== ENPP1 Ectonucleotide pyrophosphatase/phosphodiesterase family member 1 in Homo sapiens (entries 1 to 210 of 420) ==

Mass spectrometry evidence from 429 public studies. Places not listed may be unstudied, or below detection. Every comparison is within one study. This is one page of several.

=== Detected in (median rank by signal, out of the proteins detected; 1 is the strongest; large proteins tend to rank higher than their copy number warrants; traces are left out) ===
HSMM-C3 cells [#60 of 4100 (1 study)]
cartilage chondrocytes [#280 of 3100 (1 study)]
placental villi [#290 of 3200 (1 study)]
placental villi (Homo sapiens with Zika virus) [#330 of 3200 (1 study)]
iris [#350 of 2800 (1 study)]
pericytes (Homo sapiens with Severe acute respiratory syndrome coronavirus 2) [#580 of 6500 (1 study)]
pericytes (Homo sapiens with Human immunodeficiency virus 1 with Severe acute respiratory syndrome coronavirus 2) [#590 of 6500 (1 study)]
bone marrow mesenchymal stem cells [#560 of 5500 (2 studies, 130 to 990)]
synovial membrane [#850 of 7000 (1 study)]
pericytes [#860 of 6500 (1 study)]
HepAD38 cells [#740 of 4400 (1 study)]
decidua [#510 of 1900 (1 study)]
lentoid bodies [#1100 of 8700 (1 study)]
bone marrow mesenchymal stromal cells [#890 of 5800 (1 study)]
3D bone model [#760 of 3300 (1 study)]
craniopharyngioma [#820 of 3600 (1 study)]
pancreas [#720 of 2600 (5 studies, 390 to 1500)]
mesenchymal stem cells [#1200 of 6900 (2 studies, 840 to 1500)]
outer annulus fibrosus [#580 of 1500 (1 study)]
mammary xenograft tumor (Homo sapiens with Mus musculus) [#1400 of 8100 (1 study)]
amnion [#710 of 2100 (1 study)]
inner annulus fibrosus [#480 of 970 (1 study)]
osteoblasts [#1300 of 7100 (1 study)]
RERF-LC-KJ cells [#900 of 3300 (1 study)]
synovial fibroblasts [#1200 of 6000 (1 study)]
hTERT-BJ-5ta fibroblasts [#780 of 2300 (1 study)]
HFF cells infected with parasites (Toxoplasma gondii with Homo sapiens) [#1100 of 4000 (1 study)]
HFFF-TERT fibroblasts (Homo sapiens with human cytomegalovirus) [#1300 of 5800 (1 study)]
articular chondrocytes [#1500 of 7200 (1 study)]
Huh7 cells (Homo sapiens with SARS coronavirus) [#1400 of 6500 (1 study)]
Huh7 cells (Homo sapiens with MERS coronavirus) [#1600 of 6900 (1 study)]
infrarenal aorta [#930 of 2300 (1 study)]
exocrine pancreas parenchyma [#1500 of 5900 (1 study)]
fibroblasts (Homo sapiens with Murine respirovirus) [#1700 of 7300 (1 study)]
pancreatic tumor [#1800 of 8200 (2 studies, 1000 to 2700)]
mesangial cells [#1700 of 6800 (1 study)]
adipose-derived stem cells [#1200 of 3100 (1 study)]
MDA-MB-231 cells [#1500 of 5200 (26 studies, middle half 1300 to 2500)]
Huh7 cells [#1800 of 7600 (7 studies, 900 to 2300)]
adrenal medulla [#1000 of 2400 (1 study)]
NP/inner annulus fibrosus [#690 of 990 (1 study)]
HepG2 cells [#1800 of 6700 (17 studies, middle half 1100 to 2300)]
H4 cells [#1600 of 5100 (1 study)]
thoracic aorta [#1900 of 6800 (1 study)]
TIG-3 cells [#1800 of 6700 (1 study)]
SK-MEL-28 cells [#1900 of 7000 (2 studies, 1700 to 2100)]
aortic valve [#1400 of 3800 (1 study)]
Tig120 fibroblasts [#1400 of 3500 (1 study)]
Ewing sarcoma xenograft tumors (Homo sapiens with Mus musculus) [#1800 of 5600 (1 study)]
muscle-tendon tissue [#1300 of 3000 (1 study)]
bile duct [#1600 of 4600 (1 study)]
thyroid [#1100 of 2200 (1 study)]
Hep3B2.1-7 cells [#1900 of 6600 (1 study)]
occipital artery [#1600 of 4200 (1 study)]
temporal artery [#1600 of 4200 (1 study)]
MDA-MB-415 cells [#1600 of 4000 (1 study)]
iPSC-derived cardioids [#1700 of 4600 (1 study)]
placenta [#1300 of 2500 (1 study)]
giant cell tumor of bone cells [#2200 of 7000 (1 study)]
myoblasts [#1500 of 3400 (1 study)]
primary hepatocytes [#1900 of 5400 (2 studies, 1800 to 2000)]
pancreatic islets [#1800 of 4700 (3 studies, 540 to 3200)]
thyroid gland [#1700 of 4100 (2 studies, 1300 to 2100)]
SGBS preadipocytes [#1300 of 2600 (1 study)]
osteosarcoma cells [#2200 of 7100 (1 study)]
chorionic villi [#1000 of 1500 (1 study)]
fibroblasts [#2000 of 5700 (6 studies, 1100 to 3100)]
subcutaneous adipose tissue [#1800 of 4800 (2 studies, 1100 to 2500)]
Huh7 cells (Homo sapiens with Dengue virus) [#1200 of 1800 (1 study)]
Huh7 cells (Homo sapiens with Severe acute respiratory syndrome coronavirus 2) [#2400 of 7600 (1 study)]
skin fibroblasts [#1800 of 4500 (6 studies, 1000 to 2600)]
TT cells [#2400 of 8100 (1 study)]
kidney tubulointerstitium [#2300 of 6800 (1 study)]
HCA2 fibroblasts [#1200 of 2000 (1 study)]
bone marrow mesenchymal progenitor cells [#1600 of 3500 (1 study)]
hepatocytes [#1700 of 3500 (7 studies, 1300 to 2000)]
carotid artery [#1300 of 2200 (1 study)]
451Lu cells [#1800 of 4000 (1 study)]
myoblasts (Homo sapiens with Zika virus) [#1600 of 3300 (1 study)]
liver [#2000 of 4900 (15 studies, middle half 1500 to 2100)]
HepaRG cells [#1300 of 2200 (1 study)]
kidney [#1800 of 4200 (4 studies, 1700 to 2000)]
carotid atherosclerotic plaque [#1600 of 3000 (2 studies, 970 to 2200)]
adrenal gland [#2300 of 6300 (3 studies, 2100 to 4200)]
BJ-5ta cells [#2300 of 6400 (1 study)]
choroid plexus organoids [#2300 of 6300 (1 study)]
iPSC-derived cardiomyocytes [#3100 of 11000 (1 study)]
dermal fibroblasts [#2200 of 5800 (7 studies, 1400 to 3000)]
metastatic pancreatic ductal adenocarcinoma tumor [#2400 of 7000 (1 study)]
brown adipocytes [#1600 of 3100 (1 study)]
liver spheroids [#2400 of 5900 (1 study)]
exocrine pancreas [#2400 of 5800 (2 studies, 1800 to 2900)]
hepatocyte spheroids [#1800 of 3400 (2 studies, 1700 to 2000)]
hTERT RPE-1 cells [#2700 of 7100 (1 study)]
kidney cortex [#2200 of 4600 (2 studies, 2100 to 2300)]
HFF-1 cells [#2400 of 5400 (3 studies, 2100 to 4000)]
mitral valve [#1800 of 3000 (1 study)]
visceral adipose tissue [#1600 of 2500 (1 study)]
HT-1080 cells [#3000 of 8200 (3 studies, 2900 to 3000)]
hepatic progenitor cells [#1900 of 3400 (1 study)]
HFFF-TERT fibroblasts (Homo sapiens with Human betaherpesvirus 5) [#2800 of 7000 (2 studies, 1900 to 3700)]
fibroblasts (Homo sapiens with human cytomegalovirus) [#2700 of 6600 (1 study)]
iPSC-derived astrocytes [#2800 of 6900 (2 studies, 1100 to 4500)]
Ewing sarcoma cells [#2900 of 7300 (1 study)]
embryonic stem cells [#2900 of 7200 (5 studies, 1800 to 4400)]
pancreatic stroma [#2600 of 5300 (1 study)]
femoral artery [#2100 of 3600 (1 study)]
HFF-1 cells (Homo sapiens with Human betaherpesvirus 5) [#2500 of 5100 (1 study)]
HFF-1 cells (Homo sapiens with Monkeypox virus) [#2000 of 3000 (1 study)]
diffuse intrinsic pontine glioma cells [#2200 of 3800 (1 study)]
LM2 cells [#3100 of 7400 (1 study)]
soleus muscle [#2500 of 4700 (2 studies, 2300 to 2700)]
KYSE-270 cells [#3300 of 8300 (1 study)]
breast tumor [#2800 of 5700 (2 studies, 2000 to 3600)]
PC-3 cells [#3000 of 6500 (2 studies, 2100 to 3900)]
SNU-423 cells [#3000 of 6600 (1 study)]
cerebral cortex [#2800 of 5600 (1 study)]
ES-2 cells [#2600 of 4800 (1 study)]
induced pluripotent stem cells [#3300 of 7800 (13 studies, middle half 1900 to 3800)]
1BR3-hTERT cells [#3300 of 7400 (1 study)]
olfactory mucosa [#2200 of 3300 (1 study)]
293T cells [#3300 of 7600 (1 study)]
proximal tubular epithelial cells [#3100 of 6400 (1 study)]
DKFZ-BT66 cells [#2900 of 5700 (1 study)]
MCF7-TR cells [#2200 of 3100 (1 study)]
pancreatic cancer cells [#3100 of 6300 (1 study)]
HFFF2 cells [#3200 of 6700 (1 study)]
patient-derived tumoroids [#3200 of 6600 (1 study)]
293T cells (Homo sapiens with Severe acute respiratory syndrome coronavirus 2) [#3400 of 7600 (1 study)]
iPS cells [#3300 of 7100 (2 studies, 3000 to 3600)]
IMR-90 cells [#3400 of 7500 (1 study)]
induced hepatocytes [#3000 of 5900 (1 study)]
NCI-H660 cells [#3900 of 9500 (1 study)]
DKFZ-BT40 cells [#3000 of 5600 (1 study)]
Ishikawa cells [#3300 of 6800 (1 study)]
skin [#2400 of 3700 (1 study)]
fibroblasts (Homo sapiens with Human betaherpesvirus 5) [#3300 of 6900 (1 study)]
1321N1 cells [#4200 of 11000 (1 study)]
embryoid bodies [#2800 of 4700 (1 study)]
GAMG cells [#3400 of 7000 (2 studies, 2600 to 4200)]
BT-20 cells [#2600 of 4000 (1 study)]
pancreatic neuroendocrine neoplasm [#3400 of 7000 (1 study)]
Flp-In T-REx 293 cells [#3800 of 8300 (1 study)]
myotubes [#2900 of 4800 (1 study)]
Hs 578T cells [#3100 of 5600 (2 studies, 3000 to 3300)]
VL-17A cells [#3300 of 6100 (1 study)]
HEK293T cells [#3300 of 6400 (24 studies, middle half 2900 to 4100)]
BT40 cells [#2900 of 4600 (1 study)]
testis [#3200 of 5700 (1 study)]
HEK293 cells [#3600 of 7300 (21 studies, middle half 2600 to 4400)]
BT-474 cells [#3200 of 5600 (3 studies, 2900 to 4600)]
T-REx-293 cells [#3600 of 7100 (2 studies, 3500 to 3700)]
kidney organoids [#2800 of 4200 (1 study)]
Caco-2 cells [#3100 of 5200 (1 study)]
T47D cells [#3400 of 5900 (3 studies, 3000 to 3900)]
SaOS-2 cells [#3700 of 7000 (1 study)]
skull bone marrow [#3000 of 4300 (1 study)]
placenta barrier model [#3800 of 7000 (1 study)]
HFFF2 cells (Homo sapiens with Human betaherpesvirus 5) [#3700 of 6800 (1 study)]
Huh7 xenograft tumor (Homo sapiens with Mus musculus) [#3000 of 4400 (1 study)]
BT-549 cells [#3800 of 7000 (3 studies, 3000 to 3800)]
midbrain organoids [#3600 of 6300 (1 study)]
kidney tubular epithelial cells [#4400 of 9200 (1 study)]
ARPE-19 cells [#4200 of 8300 (1 study)]
NT2-D1 cells [#3200 of 4800 (1 study)]
MCF7 cells [#3700 of 6400 (13 studies, middle half 2700 to 4100)]
astrocytes (Homo sapiens with Human immunodeficiency virus 1 with Severe acute respiratory syndrome coronavirus 2) [#3500 of 5600 (1 study)]
stem cell-derived islets [#3200 of 4700 (1 study)]
EBC-1 cells [#4000 of 7100 (1 study)]
trophectoderm-like cells [#4400 of 8600 (1 study)]
MFM223 and MDA-MB-231 cells [#3900 of 6900 (1 study)]
astrocytes (Homo sapiens with Severe acute respiratory syndrome coronavirus 2) [#3600 of 5600 (1 study)]
kidney tubules [#3400 of 5000 (1 study)]
MDA-MB-468 cells [#5000 of 11000 (1 study)]
LS180 cells [#5100 of 11000 (1 study)]
U2OS cells [#4200 of 7300 (4 studies, 2300 to 6800)]
MDA-MB-231-LM2 cells [#3800 of 5600 (1 study)]
QBI-293 cells [#4200 of 7000 (1 study)]
SUM159PT cells [#3800 of 5600 (1 study)]
LPS141 cells [#4200 of 6600 (1 study)]
cancer-associated fibroblasts [#4100 of 6400 (1 study)]
cultured adipocytes [#4000 of 6000 (1 study)]
ovarian tumor [#4400 of 7300 (3 studies, 3400 to 5800)]
U-87 MG cells [#4600 of 7900 (2 studies, 4100 to 5100)]
MRC-5 cells [#4000 of 5900 (1 study)]
induced neurons [#4400 of 7000 (2 studies, 4300 to 4500)]
A549 cells (Homo sapiens with Influenza A virus) [#4900 of 8800 (2 studies, 4200 to 5700)]
RCC4 cells [#4200 of 6300 (1 study)]
MCF7 and T47D cells [#4600 of 7400 (1 study)]
LNCaP cells [#4700 of 7600 (2 studies, 3900 to 5600)]
head and neck squamous cell carcinoma tumor [#5200 of 9200 (1 study)]
intestinal organoid monolayers (Homo sapiens with microbial community) [#4400 of 6300 (1 study)]
PANC-1 cells [#5100 of 8400 (1 study)]
HEK293 Flp-In cells [#5100 of 8400 (1 study)]
foreskin fibroblasts [#4800 of 7200 (1 study)]
iPSC-derived cardiac cells [#4700 of 6800 (1 study)]
MEL202 R625G-DEG cells [#5100 of 7900 (1 study)]
breast [#5000 of 7300 (1 study)]
colorectal tumor [#5900 of 10000 (1 study)]
OVCAR-3 cells [#5100 of 7300 (1 study)]
D283 Med cells [#5900 of 9600 (1 study)]
HAP1 cells [#5400 of 7900 (2 studies, 5000 to 5700)]
lung [#5900 of 8800 (3 studies, 3100 to 7300)]
A549 cells [#6200 of 9300 (3 studies, 5500 to 6200)]

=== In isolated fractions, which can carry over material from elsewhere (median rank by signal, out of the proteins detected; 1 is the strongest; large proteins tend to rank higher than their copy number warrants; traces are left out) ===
HFFF-TERT fibroblasts, cell surface [#50 of 1900 (2 studies, 49 to 50)]
MDA-MB-231 cells, cell surface [#27 of 310 (2 studies, 22 to 32)]
HF-TERT fibroblasts, cell surface (Homo sapiens with human cytomegalovirus) [#72 of 1700 (1 study)]
glioma cells, extracellular vesicles [#63 of 980 (1 study)]
Ewing sarcoma xenograft tumors, plasma membrane (Homo sapiens with Mus musculus) [#99 of 1800 (1 study)]
KOPN-8 cells, cell surface [#130 of 2100 (1 study)]